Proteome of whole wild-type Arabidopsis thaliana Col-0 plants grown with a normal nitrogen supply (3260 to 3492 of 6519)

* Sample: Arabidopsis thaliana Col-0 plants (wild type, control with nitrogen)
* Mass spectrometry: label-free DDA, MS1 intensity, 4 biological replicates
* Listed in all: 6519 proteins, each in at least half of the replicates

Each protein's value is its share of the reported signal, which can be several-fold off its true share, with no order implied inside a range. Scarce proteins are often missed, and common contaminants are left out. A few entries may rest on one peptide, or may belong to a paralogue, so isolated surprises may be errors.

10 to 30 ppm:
* AAP19-2 AP-1 complex subunit sigma-2 [O23685]
* AATP1 ADP,ATP carrier protein 1, chloroplastic [Q39002]
* ABA2 Xanthoxin dehydrogenase [Q9C826]
* ABCC1 ABC transporter C family member 1 [Q9C8G9]
* ABCI20 ABC transporter I family member 20 [Q9LZ98]
* ACLA-2 ATP-citrate synthase alpha chain protein 2 [O22718]
* ACR3 ACT domain-containing protein ACR3 [O49285]
* ACX1.2 Putative peroxisomal acyl-coenzyme A oxidase 1.2 [Q9ZQP2]
* ACX2 Acyl-coenzyme A oxidase 2, peroxisomal [O65201]
* AK2 Aspartokinase 2, chloroplastic [O23653]
* AOX1A Ubiquinol oxidase 1a, mitochondrial [Q39219]
* AP17 AP-2 complex subunit sigma [Q84WL9]
* APT3 Adenine phosphoribosyltransferase 3 [Q9SUW2]
* AT1G05240.1 Pathogenesis related 9
* At1g05320 Uncharacterized protein At1g05320 [AT1G05320]
* At1g06510 Uncharacterized protein [AT1G06510]
* At1g07990 Uncharacterized protein At1g07990 [AT1G07990]
* At1g09490 NAD-dependent epimerase/dehydratase domain-containing protein [AT1G09490]
* At1g09870 Multiple inositol polyphosphate phosphatase 1 [AT1G09870]
* AT1G17210.1 IAP-like protein 1, ARABIDOPSIS IAP-LIKE PROTEIN
* At1g20050 Probable 3-beta-hydroxysteroid-Delta(8),Delta(7)-isomerase [O48962]
* At1g20760 Arabidopsis thaliana EH domain containing protein 1 [AT1G20760]
* At1g21670 (thale cress) hypothetical protein [AT1G21670]
* At1g21770 Acyl-CoA N-acyltransferases (NAT) superfamily protein [AT1G21770]
* At1g23280 Protein MAK16 homolog [AT1G23280]
* AT1G25260.1 REDUCED POLLEN NUMBER 1, REDUCED POLLEN NUMBER
* At1g32220 Uncharacterized protein At1g32220, chloroplastic [Q9FVR6]
* At1g33490 E3 ubiquitin-protein ligase [AT1G33490]
* At1g33811 GDSL esterase/lipase At1g33811 [Q8L5Z1]
* At1g47640 BOS complex subunit TMEM147 [AT1G47640]
* At1g47820 (thale cress) hypothetical protein [AT1G47820]
* At1g47840 Hexokinase-like 1 protein [Q9FZG4]
* At1g48610 Putative DNA-binding protein At1g48610 [Q94AD1]
* At1g51060 Probable histone H2A.1 [Q9C681]
* At1g54500 At1g54500/F20D21_31 [AT1G54500]
* At1g54740 FANTASTIC four-like protein (DUF3049) [AT1G54740]
* AT2G03140.12
* At2g07360 TPLATE-associated SH3 domain containing protein [AT2G07360]
* At2g15420 Myosin heavy chain-like protein [AT2G15420]
* At2g19790 AP-4 complex subunit sigma [O82201]
* At2g23120 Expressed protein [AT2G23120]
* At2g24420 AT2G24420 protein [AT2G24420]
* At2g26370 At2g26370 [AT2G26370]
* At2g31490 At2g31490 [AT2G31490]
* At2g45330 embryo defective 1067, 2' tRNA phosphotransferase [AT2G45330]
* At3g07090 AT3G07090 protein [AT3G07090]
* At3g07640 (thale cress) hypothetical protein [AT3G07640]
* At3g08760 ATSIK [AT3G08760]
* At3g12030 Calcium load-activated calcium channel [AT3G12030]
* At3g12760 Defective in cullin neddylation protein [AT3G12760]
* At3g13060 evolutionarily conserved C-terminal region 5 [AT3G13060]
* At3g13677 Uncharacterized protein [AT3G13677]
* At3g15590 Pentatricopeptide repeat-containing protein At3g15590, mitochondrial [Q9LRP6]
* At3g15890 PTI1-like tyrosine-protein kinase At3g15890 [Q9LSC2]
* At3g16670 AT3g16670/MGL6_12 [AT3G16670]
* At3g18760 Translation elongation factor EF1B/ribosomal protein S6 family protein [AT3G18760]
* At3g20230 Ribosomal L18p/L5e family protein [AT3G20230]
* At3g22980 Elongation factor-like 1 [AT3G22980]
* At3g26410 tRNA modification 11 [AT3G26410]
* At3g43540 Initiation factor 4F subunit (DUF1350) [AT3G43540]
* At3g46100 Histidine--tRNA ligase, chloroplastic/mitochondrial [O82413]
* AT3G52230.1
* At3g54760 RNA recognition motif-containing protein 1 [AT3G54760]
* At4g02480 Uncharacterized protein At4g02480 [AT4G02480]
* At4g03200 Uncharacterized protein At4g03200 [AT4G03200]
* At4g04320 Malonyl-CoA decarboxylase family protein [AT4G04320]
* At4g10050 protein phosphatase methylesterase [AT4G10050]
* AT4G10060.2 GlcCer-degrading enzyme (glucosylceramidase) 3
* At4g12790 GPN-loop GTPase 3 [AT4G12790]
* At4g15770 At4g15770 [AT4G15770]
* At4g20150 Excitatory amino acid transporter [AT4G20150]
* AT4G21445.1 CHLORORESPIRATORY REDUCTION 9
* At4g21660 Spliceosome associated protein-like [AT4G21660]
* At4g22285 Ubiquitin C-terminal hydrolases superfamily protein [AT4G22285]
* At4g31140 Glucan endo-1,3-beta-glucosidase 5 [Q9M088]
* At4g31570 Nucleoporin [AT4G31570]
* AT4G35490.2 mitochondrial ribosomal protein L11
* At4g35905 Protein preY, mitochondrial [AT4G35905]
* At4g36945 PI-PLC X domain-containing protein At5g67130 [AT4G36945]
* At4g38790 ER lumen protein retaining receptor family protein [AT4G38790]
* At5g03660 Uncharacterized protein [AT5G03660]
* At5g04710 M18 aspartyl aminopeptidase2 [AT5G04710]
* At5g05030 Neprosin PEP catalytic domain-containing protein [AT5G05030]
* At5g06120 ARM repeat superfamily protein [AT5G06120]
* At5g14720 MITOGEN-ACTIVATED PROTEIN KINASE KINASE KINASE KINASE4, TARGET OF TEMPERATURE3 [AT5G14720]
* At5g16730 WEB family protein At5g16730, chloroplastic [Q9LFE4]
* At5g23840 MD-2-related lipid-recognition domain-containing protein [AT5G23840]
* At5g26880 AGAMOUS-like 26 [AT5G26880]
* At5g37710 Alpha/beta-Hydrolases superfamily protein [AT5G37710]
* At5g39080 Uncharacterized protein [AT5G39080]
* AT5G39600.1
* AT5G40490.1 RNA-binding glycine-rich protein D5
* At5g42250 Alcohol dehydrogenase-like 7 [Q9FH04]
* At5g46070 GUANYLATE-BINDING PROTEIN-LIKE 3 [AT5G46070]
* At5g47730 CRAL-TRIO domain-containing protein [AT5G47730]
* At5g59140 Elongin-C [AT5G59140]
* At5g62290 Chloride conductance regulatory protein ICln [Q9LVA7]
* AT5G62720.1
* AT5G64670.1
* ATG8A Autophagy-related protein 8a [Q8LEM4]
* ATJ13 Chaperone protein dnaJ 13 [Q39079]
* BAM9 Inactive beta-amylase 9 [Q8VYW2]
* BASS2 Sodium/pyruvate cotransporter BASS2, chloroplastic [Q1EBV7]
* BGAL3 Beta-galactosidase 3 [Q9SCV9]
* BRR2C DExH-box ATP-dependent RNA helicase DExH14 [Q9FNQ1]
* CB5-A Cytochrome b5 isoform A [Q9FDW8]
* CHMP1B ESCRT-related protein CHMP1B [Q9SSM4]
* CID4 Polyadenylate-binding protein-interacting protein 4 [Q94AM9]
* CKS1 Cyclin-dependent kinases regulatory subunit 1 [O23249]
* CLPD Chaperone protein ClpD, chloroplastic [P42762]
* CML50 Probable calcium-binding protein CML50 [Q9FYE4]
* CPK11 Calcium-dependent protein kinase 11 [Q39016]
* CRP1 Pentatricopeptide repeat-containing protein At5g42310, chloroplastic [Q8L844]
* CSN8 COP9 signalosome complex subunit 8 [P43255]
* CUL4 Cullin-4 [Q8LGH4]
* CXE2 Probable carboxylesterase 2 [Q9SX78]
* CYP22 Peptidyl-prolyl cis-trans isomerase CYP22 [Q9ZVJ4]
* CYP71 Peptidyl-prolyl cis-trans isomerase CYP71 [Q8W4D0]
* CYP71B23 Cytochrome P450 71B23 [Q9LTM0]
* CYP71B6 Cytochrome P450 71B6 [O65787]
* CYP84A1 Cytochrome P450 84A1 [Q42600]
* CYP97A3 Protein LUTEIN DEFICIENT 5, chloroplastic [Q93VK5]
* DCAF1 DDB1- and CUL4-associated factor homolog 1 [Q9M086]
* DHDPS2 4-hydroxy-tetrahydrodipicolinate synthase 2, chloroplastic [Q9FVC8]
* DUT Deoxyuridine 5'-triphosphate nucleotidohydrolase [Q9STG6]
* ECT3 YTH domain-containing protein ECT3 [F4K1Z0]
* ELP1 Elongator complex protein 1 [Q9FNA4]
* EMB1187 Probable ethanolamine kinase [O81024]
* ERDJ2A DnaJ protein ERDJ2A [Q0WT48]
* ETFA Electron transfer flavoprotein subunit alpha, mitochondrial [Q9C6I6]
* EXL4 Protein EXORDIUM-like 4 [Q9FY71]
* EXO84B Exocyst complex component EXO84B [Q9LTB0]
* FHIT Bifunctional bis(5'-adenosyl)-triphosphatase/adenylylsulfatase FHIT [F4KEV7]
* FKBP53 Peptidyl-prolyl cis-trans isomerase FKBP53 [Q93ZG9]
* FLS5 Probable flavonol synthase 5 [Q9FFQ4]
* FMOGS-OX4 Flavin-containing monooxygenase FMO GS-OX4 [Q93Y23]
* FMOGS-OX5 Flavin-containing monooxygenase FMO GS-OX5 [A8MRX0]
* FTA Protein farnesyltransferase/geranylgeranyltransferase type-1 subunit alpha [Q9LX33]
* FTIP3 FT-interacting protein 3 [Q9M2R0]
* FTSH3 ATP-dependent zinc metalloprotease FTSH 3, mitochondrial [Q84WU8]
* FTSZ2-2 Cell division protein FtsZ homolog 2-2, chloroplastic [Q9LXJ0]
* GATC Glutamyl-tRNA(Gln) amidotransferase subunit C, chloroplastic/mitochondrial [F4JV80]
* GEM GLABRA2 expression modulator [Q8S8F8]
* GLO5 Glycolate oxidase 3 [O49506]
* GMD1 GDP-mannose 4,6 dehydratase 1 [Q9SNY3]
* GSTF3 Glutathione S-transferase F3 [Q9SLM6]
* GSTU25 Glutathione S-transferase U25 [Q9SHH7]
* GULLO2 L-gulonolactone oxidase 2 [Q6NQ66]
* HAG2 Histone acetyltransferase type B catalytic subunit [Q9FJT8]
* HEXO3 Beta-hexosaminidase 3 [Q8L7S6]
* HIR2 Hypersensitive-induced response protein 2 [Q9CAR7]
* IPMS2 2-isopropylmalate synthase 2, chloroplastic [Q9C550]
* IPT9 tRNA dimethylallyltransferase 9 [Q9C5J6]
* KTI1 Kunitz trypsin inhibitor 1 [Q39091]
* LPAT2 1-acyl-sn-glycerol-3-phosphate acyltransferase 2 [Q8LG50]
* LPR2 Multicopper oxidase LPR2 [Q949X9]
* LTPG1 Non-specific lipid transfer protein GPI-anchored 1 [Q9C7F7]
* MAPDA N6-mAMP deaminase [Q8LPL7]
* MitHPPK/DHPS Folate synthesis bifunctional protein, mitochondrial [Q9SZV3]
* MPH1 Protein MAINTENANCE OF PSII UNDER HIGH LIGHT 1 [Q9FL44]
* MSRB1 Peptide methionine sulfoxide reductase B1, chloroplastic [Q9C8M2]
* MTV1 Protein MODIFIED TRANSPORT TO THE VACUOLE 1 [Q9C5H4]
* ndhJ NAD(P)H-quinone oxidoreductase subunit J, chloroplastic [P56754]
* NHL3 NDR1/HIN1-like protein 3 [Q9FNH6]
* NLP2 Deaminated glutathione amidase, chloroplastic/cytosolic [Q94JV5]
* NRPB1 DNA-directed RNA polymerase II subunit RPB1 [P18616]
* NRPB5A DNA-directed RNA polymerases II and IV subunit 5A [O81098]
* PAD4 Lipase-like PAD4 [Q9S745]
* PAE3 Pectin acetylesterase 3 [O80731]
* PBB2 Proteasome subunit beta type-7-B [Q7DLS1]
* PBP2 PYK10-binding protein 2 [O04313]
* PCMP-H66 Pentatricopeptide repeat-containing protein At2g15690, mitochondrial [Q9ZQE5]
* PDE338 Protein PIGMENT DEFECTIVE 338, chloroplastic [Q9M9H4]
* PER38 Peroxidase 38 [Q9LDA4]
* PERK1 Proline-rich receptor-like protein kinase PERK1 [Q9LV48]
* PEX7 Peroxisome biogenesis protein 7 [Q9XF57]
* PFK1 ATP-dependent 6-phosphofructokinase 1 [Q9M0F9]
* PGL4 Probable 6-phosphogluconolactonase 4 [Q9FIN1]
* PRA1B2 PRA1 family protein B2 [Q9SIY7]
* PRORP3 Proteinaceous RNase P 3 [F4JKB6]
* PSBT Photosystem II 5 kDa protein, chloroplastic [Q39195]
* PUMY Pseudouridine-5'-phosphate glycosidase [Q84K35]
* PYG7 Tetratricopeptide repeat domain-containing protein PYG7, chloroplastic [B9DHG0]
* PYRR Riboflavin biosynthesis protein PYRR, chloroplastic [Q9STY4]
* RABA1C Ras-related protein RABA1c [Q9FK68]
* RANGAP2 RAN GTPase-activating protein 2 [Q9M651]
* RBCX2 Chaperonin-like RbcX protein 2, chloroplastic [Q8L9X2]
* RBG4 Glycine-rich RNA-binding protein 4, mitochondrial [Q9LIS2]
* RD19A Cysteine protease RD19A [P43296]
* RLK902 Probable inactive receptor kinase RLK902 [Q9LVI6]
* RLP16 Putative receptor-like protein 16 [F4HTV6]
* rpl33 Large ribosomal subunit protein bL33c [P56796]
* RPL39A Large ribosomal subunit protein eL39z/eL39x [P51424]
* RPL39B Large ribosomal subunit protein eL39y [Q8L8W6]
* RPL3B Large ribosomal subunit protein uL3m [Q9LRN8]
* RPN8B 26S proteasome non-ATPase regulatory subunit 7 homolog B [Q9C774]
* RPS11B Small ribosomal subunit protein uS17y [O65569]
* RPS31 Small ribosomal subunit protein bTHXc [O80439]
* RRP41L Exosome complex component RRP41-like [A2RVK7]
* RRP5 rRNA biogenesis protein RRP5 [F4J8K6]
* RS31 Serine/arginine-rich splicing factor RS31 [P92964]
* SAL3 Probable 3'(2'),5'-bisphosphate nucleotidase 3 [Q8GY63]
* SCAMP4 Secretory carrier-associated membrane protein 4 [Q9C6X2]
* SDC Serine decarboxylase [Q9MA74]
* SGPP Haloacid dehalogenase-like hydrolase domain-containing protein Sgpp [Q9ZVJ5]
* SGT1A Protein SGT1 homolog A [Q9SUR9]
* SMT3 24-methylenesterol C-methyltransferase 3 [Q94JS4]
* SMU2 Suppressor of mec-8 and unc-52 protein homolog 2 [O48713]
* SRP19 Signal recognition particle 19 kDa protein [Q943Z6]
* SS3 Starch synthase 3, chloroplastic/amyloplastic [F4IAG2]
* STY46 Serine/threonine-protein kinase STY46 [F4JTP5]
* TET8 Tetraspanin-8 [Q8S8Q6]
* TIC214 Protein TIC 214 [P56785]
* TIC32 Short-chain dehydrogenase TIC 32, chloroplastic [A2RVM0]
* TIM17-2 Mitochondrial import inner membrane translocase subunit TIM17-2 [Q9SP35]
* TMN1 Transmembrane 9 superfamily member 1 [Q940G0]
* TPC1 Two pore calcium channel protein 1 [Q94KI8]
* TTM3 Triphosphate tunnel metalloenzyme 3 [Q9SIY3]
* TUBB1 Tubulin beta-1 chain [P12411]
* TYRAAT1 Arogenate dehydrogenase 1, chloroplastic [Q944B6]
* U2AF65A Splicing factor U2af large subunit A [O23212]
* UBC30 Ubiquitin-conjugating enzyme E2 30 [Q9FKT3]
* UGE5 UDP-glucose 4-epimerase 5 [Q9SN58]
* UGT71B7 UDP-glycosyltransferase 71B7 [Q9LSY5]
* UGT84A3 UDP-glycosyltransferase 84A3 [O23401]
* VCR Varicose-related protein [Q9LTT9]
* VHA-a2 V-type proton ATPase subunit a2 [Q9SJT7]
* VPS20.1 Vacuolar protein sorting-associated protein 20 homolog 1 [Q8GXN6]
* VSR7 Vacuolar-sorting receptor 7 [Q8L7E3]
* VTC4 Inositol-phosphate phosphatase [Q9M8S8]
* WDR55 WD repeat-containing protein 55 [O80775]
* WHY2 Single-stranded DNA-binding protein WHY2, mitochondrial [Q8VYF7]
* XK1 D-ribulose kinase [Q8L794]